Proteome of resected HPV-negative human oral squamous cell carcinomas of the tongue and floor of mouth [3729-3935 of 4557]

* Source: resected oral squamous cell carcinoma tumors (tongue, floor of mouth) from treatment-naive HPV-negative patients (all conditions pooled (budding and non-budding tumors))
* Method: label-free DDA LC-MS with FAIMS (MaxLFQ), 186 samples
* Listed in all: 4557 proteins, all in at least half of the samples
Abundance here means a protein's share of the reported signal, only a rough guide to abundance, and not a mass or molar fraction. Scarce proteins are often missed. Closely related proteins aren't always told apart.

* PTX3 – Pentraxin-related protein PTX3 | 15 ppm, found in 133 of 186
* FAM83A – Protein FAM83A | 15 ppm, found in 114 of 186
* PTK2B – Protein-tyrosine kinase 2-beta | 15 ppm, found in 147 of 186
* CHID1 – Chitinase domain-containing protein 1 | 15 ppm, found in 180 of 186
* IPO9 – Importin-9 | 15 ppm, found in 156 of 186
* SMAD1 – Mothers against decapentaplegic homolog 1 | 15 ppm, found in 158 of 186
* ARHGAP18 – Rho GTPase-activating protein 18 | 15 ppm, found in 128 of 186
* RRP1 – Ribosomal RNA processing protein 1 homolog A | 15 ppm, found in 109 of 186
* PALMD – Palmdelphin | 14 ppm, found in 153 of 186
* PRKCA – Protein kinase C alpha type | 14 ppm, found in 159 of 186
* TCEAL3 – Transcription elongation factor A protein-like 3 | 14 ppm, found in 145 of 186
* UBQLN1 – Ubiquilin-1 | 14 ppm, found in 158 of 186
* CPM – Carboxypeptidase M | 14 ppm, found in 178 of 186
* CTTNBP2NL – CTTNBP2 N-terminal-like protein | 14 ppm, found in 113 of 186
* PLGRKT – Plasminogen receptor (KT) | 14 ppm, found in 126 of 186
* ZNF512 – Zinc finger protein 512 | 14 ppm, found in 134 of 186
* PPP2R5C – Serine/threonine-protein phosphatase 2A 56 kDa regulatory subunit gamma isoform | 14 ppm, found in 177 of 186
* B3GAT3 – Galactosylgalactosylxylosylprotein 3-beta-glucuronosyltransferase 3 | 14 ppm, found in 119 of 186
* RUNX3 – Runt-related transcription factor 3 | 14 ppm, found in 134 of 186
* SMYD3 – Histone-lysine N-methyltransferase SMYD3 | 14 ppm, found in 173 of 186
* SDR16C5 – Epidermal retinol dehydrogenase 2 | 14 ppm, found in 102 of 186
* CCDC134 – Coiled-coil domain-containing protein 134 | 14 ppm, found in 109 of 186
* PRKACB – cAMP-dependent protein kinase catalytic subunit beta | 14 ppm, found in 172 of 186
* TPRKB – EKC/KEOPS complex subunit TPRKB | 14 ppm, found in 153 of 186
* DDX47 – Probable ATP-dependent RNA helicase DDX47 | 14 ppm, found in 141 of 186
* SLC39A11 – Zinc transporter ZIP11 | 14 ppm, found in 153 of 186
* CLASP2 – CLIP-associating protein 2 | 14 ppm, found in 171 of 186
* VMP1 – Vacuole membrane protein 1 | 14 ppm, found in 171 of 186
* IQGAP2 – Ras GTPase-activating-like protein IQGAP2 | 14 ppm, found in 144 of 186
* BIN2 – Bridging integrator 2 | 14 ppm, found in 129 of 186
* DNAJC2 – DnaJ homolog subfamily C member 2 | 14 ppm, found in 173 of 186
* SIN3A – Paired amphipathic helix protein Sin3a | 14 ppm, found in 123 of 186
* GIMAP7 – GTPase IMAP family member 7 | 14 ppm, found in 134 of 186
* SELENOM – Selenoprotein M | 14 ppm, found in 119 of 186
* NRM – Nurim | 14 ppm, found in 169 of 186
* NRF1 – Nuclear respiratory factor 1 | 14 ppm, found in 126 of 186
* NUFIP2 – FMR1-interacting protein NUFIP2 | 14 ppm, found in 123 of 186
* SASH3 – SAM and SH3 domain-containing protein 3 | 14 ppm, found in 155 of 186
* GAN – Gigaxonin | 14 ppm, found in 140 of 186
* KRI1 – Protein KRI1 homolog | 14 ppm, found in 130 of 186
* EMILIN2 – EMILIN-2 | 14 ppm, found in 112 of 186
* SMTN – Smoothelin | 14 ppm, found in 118 of 186
* ATG7 – Ubiquitin-like modifier-activating enzyme ATG7 | 14 ppm, found in 144 of 186
* ITCH – E3 ubiquitin-protein ligase Itchy homolog | 14 ppm, found in 140 of 186
* PPP1R21 – Protein phosphatase 1 regulatory subunit 21 | 14 ppm, found in 178 of 186
* TBC1D10B – TBC1 domain family member 10B | 14 ppm, found in 171 of 186
* CC2D1B – Coiled-coil and C2 domain-containing protein 1B | 14 ppm, found in 109 of 186
* UAP1 – UDP-N-acetylhexosamine pyrophosphorylase | 14 ppm, found in 122 of 186
* ASL – Argininosuccinate lyase | 14 ppm, found in 158 of 186
* GOLGA5 – Golgin subfamily A member 5 | 14 ppm, found in 169 of 186
* BIRC6 – Dual E2 ubiquitin-conjugating enzyme/E3 ubiquitin-protein ligase BIRC6 | 14 ppm, found in 165 of 186
* C6orf132 – Uncharacterized protein C6orf132 | 14 ppm, found in 124 of 186
* IAH1 – Isoamyl acetate-hydrolyzing esterase 1 homolog | 14 ppm, found in 143 of 186
* NDUFAF2 – NADH dehydrogenase [ubiquinone] 1 alpha subcomplex assembly factor 2 | 14 ppm, found in 118 of 186
* FOLR2 – Folate receptor beta | 14 ppm, found in 124 of 186
* NCAPD2 – Condensin complex subunit 1 | 14 ppm, found in 108 of 186
* TPD52L1 – Tumor protein D53 | 14 ppm, found in 148 of 186
* PPIL3 – Peptidyl-prolyl cis-trans isomerase-like 3 | 14 ppm, found in 150 of 186
* AKAP17A – A-kinase anchor protein 17A | 14 ppm, found in 147 of 186
* COG2 – Conserved oligomeric Golgi complex subunit 2 | 14 ppm, found in 172 of 186
* MPC2 – Mitochondrial pyruvate carrier 2 | 14 ppm, found in 152 of 186
* CAMK1D – Calcium/calmodulin-dependent protein kinase type 1D | 14 ppm, found in 169 of 186
* PROM2 – Prominin-2 | 14 ppm, found in 113 of 186
* KIDINS220 – Kinase D-interacting substrate of 220 kDa | 14 ppm, found in 159 of 186
* ATE1 – Arginyl-tRNA--protein transferase 1 | 14 ppm, found in 137 of 186
* PKP2 – Plakophilin-2 | 14 ppm, found in 132 of 186
* RPRD1A – Regulation of nuclear pre-mRNA domain-containing protein 1A | 14 ppm, found in 171 of 186
* IGKV1-8 – Immunoglobulin kappa variable 1-8 | 14 ppm, found in 96 of 186
* SLC2A3 – Solute carrier family 2, facilitated glucose transporter member 3 | 14 ppm, found in 151 of 186
* CWF19L1 – CWF19-like protein 1 | 14 ppm, found in 114 of 186
* SAP30BP – SAP30-binding protein | 14 ppm, found in 127 of 186
* VAV1 – Proto-oncogene vav | 14 ppm, found in 126 of 186
* TRIO – Triple functional domain protein | 14 ppm, found in 169 of 186
* COMTD1 – Catechol O-methyltransferase domain-containing protein 1 | 14 ppm, found in 135 of 186
* TBRG4 – FAST kinase domain-containing protein 4 | 14 ppm, found in 145 of 186
* AKAP8 – A-kinase anchor protein 8 | 14 ppm, found in 149 of 186
* RAB27B – Ras-related protein Rab-27B | 14 ppm, found in 115 of 186
* AARS2 – Alanine--tRNA ligase, mitochondrial | 14 ppm, found in 170 of 186
* AP4S1 – AP-4 complex subunit sigma-1 | 14 ppm, found in 159 of 186
* TTC4 – Tetratricopeptide repeat protein 4 | 14 ppm, found in 160 of 186
* PTPRE – Receptor-type tyrosine-protein phosphatase epsilon | 14 ppm, found in 133 of 186
* TFAP2C – Transcription factor AP-2 gamma | 14 ppm, found in 149 of 186
* CRABP1 – Cellular retinoic acid-binding protein 1 | 14 ppm, found in 96 of 186
* CD55 – Complement decay-accelerating factor | 14 ppm, found in 110 of 186
* ARHGEF12 – Rho guanine nucleotide exchange factor 12 | 14 ppm, found in 153 of 186
* CEACAM8 – Cell adhesion molecule CEACAM8 | 14 ppm, found in 128 of 186
* MAP1A – Microtubule-associated protein 1A | 14 ppm, found in 104 of 186
* ARHGEF5 – Rho guanine nucleotide exchange factor 5 | 14 ppm, found in 154 of 186
* TIMM29 – Mitochondrial import inner membrane translocase subunit Tim29 | 14 ppm, found in 162 of 186
* SPECC1 – Cytospin-B | 13 ppm, found in 138 of 186
* MTA1 – Metastasis-associated protein MTA1 | 13 ppm, found in 137 of 186
* MRPS25 – Small ribosomal subunit protein mS25 | 13 ppm, found in 166 of 186
* BST1 – ADP-ribosyl cyclase/cyclic ADP-ribose hydrolase 2 | 13 ppm, found in 119 of 186
* ANKHD1 – Ankyrin repeat and KH domain-containing protein 1 | 13 ppm, found in 183 of 186
* C8orf33 – UPF0488 protein C8orf33 | 13 ppm, found in 141 of 186
* PIK3C3 – Phosphatidylinositol 3-kinase catalytic subunit type 3 | 13 ppm, found in 150 of 186
* MPHOSPH8 – M-phase phosphoprotein 8 | 13 ppm, found in 175 of 186
* CBX1 – Chromobox protein homolog 1 | 13 ppm, found in 123 of 186
* SERPINA6 – Corticosteroid-binding globulin | 13 ppm, found in 112 of 186
* PUM3 – Pumilio homolog 3 | 13 ppm, found in 149 of 186
* MTARC2 – Mitochondrial amidoxime reducing component 2 | 13 ppm, found in 135 of 186
* TBC1D4 – TBC1 domain family member 4 | 13 ppm, found in 147 of 186
* LANCL2 – LanC-like protein 2 | 13 ppm, found in 160 of 186
* RAB11FIP5 – Rab11 family-interacting protein 5 | 13 ppm, found in 158 of 186
* NECTIN2 – Nectin-2 | 13 ppm, found in 104 of 186
* NFATC2IP – NFATC2-interacting protein | 13 ppm, found in 131 of 186
* SKIC8 – Superkiller complex protein 8 | 13 ppm, found in 129 of 186
* CEACAM1 – Cell adhesion molecule CEACAM1 | 13 ppm, found in 108 of 186
* TPMT – Thiopurine S-methyltransferase | 13 ppm, found in 150 of 186
* SKIC3 – Superkiller complex protein 3 | 13 ppm, found in 178 of 186
* GM2A – Ganglioside GM2 activator | 13 ppm, found in 135 of 186
* CCDC43 – Coiled-coil domain-containing protein 43 | 13 ppm, found in 103 of 186
* HCCS – Holocytochrome c-type synthase | 13 ppm, found in 165 of 186
* EOGT – EGF domain-specific O-linked N-acetylglucosamine transferase | 13 ppm, found in 132 of 186
* SEPHS2 – Selenide, water dikinase 2 | 13 ppm, found in 149 of 186
* TLN2 – Talin-2 | 13 ppm, found in 115 of 186
* TMPRSS11D – Transmembrane protease serine 11D | 13 ppm, found in 108 of 186
* ABI3BP – Target of Nesh-SH3 | 13 ppm, found in 111 of 186
* CLIC2 – Chloride intracellular channel protein 2 | 13 ppm, found in 152 of 186
* VPS25 – Vacuolar protein-sorting-associated protein 25 | 13 ppm, found in 167 of 186
* MRPL3 – Large ribosomal subunit protein uL3m | 13 ppm, found in 156 of 186
* NDUFAB1 – Acyl carrier protein, mitochondrial | 13 ppm, found in 135 of 186
* PIK3R4 – Phosphoinositide 3-kinase regulatory subunit 4 | 13 ppm, found in 177 of 186
* PPP6R1 – Serine/threonine-protein phosphatase 6 regulatory subunit 1 | 13 ppm, found in 175 of 186
* AGPAT1 – 1-acyl-sn-glycerol-3-phosphate acyltransferase alpha | 13 ppm, found in 159 of 186
* CD63 – CD63 antigen | 13 ppm, found in 115 of 186
* NFU1 – NFU1 iron-sulfur cluster scaffold homolog, mitochondrial | 13 ppm, found in 133 of 186
* TRMT61A – tRNA (adenine(58)-N(1))-methyltransferase catalytic subunit TRMT61A | 13 ppm, found in 148 of 186
* MAFF – Transcription factor MafF | 13 ppm, found in 133 of 186
* ATM – Serine-protein kinase ATM | 13 ppm, found in 157 of 186
* SH3D19 – SH3 domain-containing protein 19 | 13 ppm, found in 151 of 186
* VPS52 – Vacuolar protein sorting-associated protein 52 homolog | 13 ppm, found in 131 of 186
* ITPR2 – Inositol 1,4,5-trisphosphate-gated calcium channel ITPR2 | 13 ppm, found in 148 of 186
* DNM1 – Dynamin-1 | 13 ppm, found in 116 of 186
* STAU2 – Double-stranded RNA-binding protein Staufen homolog 2 | 13 ppm, found in 102 of 186
* RASSF2 – Ras association domain-containing protein 2 | 13 ppm, found in 127 of 186
* RAB38 – Ras-related protein Rab-38 | 13 ppm, found in 110 of 186
* DOHH – Deoxyhypusine hydroxylase | 13 ppm, found in 111 of 186
* TXNDC9 – Thioredoxin domain-containing protein 9 | 13 ppm, found in 129 of 186
* SLC27A1 – Long-chain fatty acid transport protein 1 | 13 ppm, found in 168 of 186
* ABLIM2 – Actin-binding LIM protein 2 | 13 ppm, found in 117 of 186
* COG1 – Conserved oligomeric Golgi complex subunit 1 | 13 ppm, found in 166 of 186
* GMIP – GEM-interacting protein | 13 ppm, found in 138 of 186
* NMD3 – 60S ribosomal export protein NMD3 | 13 ppm, found in 150 of 186
* ARHGEF6 – Rho guanine nucleotide exchange factor 6 | 13 ppm, found in 159 of 186
* IGHV5-51 – Immunoglobulin heavy variable 5-51 | 13 ppm, found in 142 of 186
* TBC1D2B – TBC1 domain family member 2B | 13 ppm, found in 141 of 186
* CEMIP2 – Cell surface hyaluronidase CEMIP2 | 13 ppm, found in 140 of 186
* TMEM63B – Mechanosensitive cation channel TMEM63B | 13 ppm, found in 109 of 186
* ULBP2 – UL16-binding protein 2 | 13 ppm, found in 104 of 186
* RABEP1 – Rab GTPase-binding effector protein 1 | 13 ppm, found in 153 of 186
* CARS2 – Probable cysteine--tRNA ligase, mitochondrial | 13 ppm, found in 155 of 186
* TOR1AIP2 – Torsin-1A-interacting protein 2 | 13 ppm, found in 167 of 186
* BPHL – Serine hydrolase BPHL | 13 ppm, found in 125 of 186
* MIA2 – Melanoma inhibitory activity protein 2 | 13 ppm, found in 171 of 186
* CTBP2 – C-terminal-binding protein 2 | 13 ppm, found in 113 of 186
* SOX15 – Transcription factor SOX-15 | 13 ppm, found in 104 of 186
* ARHGEF16 – Rho guanine nucleotide exchange factor 16 | 13 ppm, found in 111 of 186
* RCSD1 – CapZ-interacting protein | 13 ppm, found in 154 of 186
* CPQ – Carboxypeptidase Q | 13 ppm, found in 115 of 186
* NUDT3 – Diphosphoinositol polyphosphate phosphohydrolase 1 | 13 ppm, found in 137 of 186
* SLC35E1 – Solute carrier family 35 member E1 | 13 ppm, found in 164 of 186
* N4BP1 – NEDD4-binding protein 1 | 13 ppm, found in 166 of 186
* GEMIN5 – Gem-associated protein 5 | 13 ppm, found in 159 of 186
* PNKD – Probable thioesterase PNKD | 13 ppm, found in 117 of 186
* GTF3C3 – General transcription factor 3C polypeptide 3 | 13 ppm, found in 114 of 186
* CDC42EP1 – Cdc42 effector protein 1 | 13 ppm, found in 122 of 186
* HECTD4 – Probable E3 ubiquitin-protein ligase HECTD4 | 13 ppm, found in 164 of 186
* PKP4 – Plakophilin-4 | 13 ppm, found in 109 of 186
* RPAP3 – RNA polymerase II-associated protein 3 | 13 ppm, found in 124 of 186
* DLGAP4 – Disks large-associated protein 4 | 13 ppm, found in 161 of 186
* IRF9 – Interferon regulatory factor 9 | 13 ppm, found in 127 of 186
* VPS53 – Vacuolar protein sorting-associated protein 53 homolog | 13 ppm, found in 140 of 186
* SLC39A14 – Metal cation symporter ZIP14 | 13 ppm, found in 129 of 186
* CTR9 – RNA polymerase-associated protein CTR9 homolog | 13 ppm, found in 134 of 186
* RBM19 – Probable RNA-binding protein 19 | 13 ppm, found in 146 of 186
* THOC1 – THO complex subunit 1 | 13 ppm, found in 135 of 186
* MRPL55 – Large ribosomal subunit protein mL55 | 13 ppm, found in 138 of 186
* IMPACT – Protein IMPACT | 12 ppm, found in 123 of 186
* NEFM – Neurofilament medium polypeptide | 12 ppm, found in 94 of 186
* CD82 – CD82 antigen | 12 ppm, found in 154 of 186
* ARL15 – ADP-ribosylation factor-like protein 15 | 12 ppm, found in 110 of 186
* RASIP1 – Ras-interacting protein 1 | 12 ppm, found in 131 of 186
* COL8A1 – Collagen alpha-1(VIII) chain | 12 ppm, found in 101 of 186
* RB1 – Retinoblastoma-associated protein | 12 ppm, found in 107 of 186
* HS2ST1 – Heparan sulfate 2-O-sulfotransferase 1 | 12 ppm, found in 117 of 186
* ZFAND1 – AN1-type zinc finger protein 1 | 12 ppm, found in 123 of 186
* CD248 – Endosialin | 12 ppm, found in 138 of 186
* GSPT2 – Eukaryotic peptide chain release factor GTP-binding subunit ERF3B | 12 ppm, found in 125 of 186
* AMDHD2 – N-acetylglucosamine-6-phosphate deacetylase | 12 ppm, found in 171 of 186
* PPP1R2 – Protein phosphatase inhibitor 2 | 12 ppm, found in 167 of 186
* SPAST – Spastin | 12 ppm, found in 123 of 186
* KPRP – Keratinocyte proline-rich protein | 12 ppm, found in 109 of 186
* WDR81 – WD repeat-containing protein 81 | 12 ppm, found in 146 of 186
* LYSMD2 – LysM and putative peptidoglycan-binding domain-containing protein 2 | 12 ppm, found in 107 of 186
* ACY1 – Aminoacylase-1 | 12 ppm, found in 116 of 186
* UBE4B – Ubiquitin conjugation factor E4 B | 12 ppm, found in 141 of 186
* UBE4A – Ubiquitin conjugation factor E4 A | 12 ppm, found in 132 of 186
* CLSTN1 – Calsyntenin-1 | 12 ppm, found in 119 of 186
* CA12 – Carbonic anhydrase 12 | 12 ppm, found in 127 of 186
* AHR – Aryl hydrocarbon receptor | 12 ppm, found in 159 of 186
* SELENOS – Selenoprotein S | 12 ppm, found in 148 of 186
* IL1RAP – Interleukin-1 receptor accessory protein | 12 ppm, found in 149 of 186
* PELO – Protein pelota homolog | 12 ppm, found in 128 of 186
* OAS1 – 2'-5'-oligoadenylate synthase 1 | 12 ppm, found in 119 of 186
* ARRB1 – Beta-arrestin-1 | 12 ppm, found in 179 of 186
* PTPRA – Receptor-type tyrosine-protein phosphatase alpha | 12 ppm, found in 136 of 186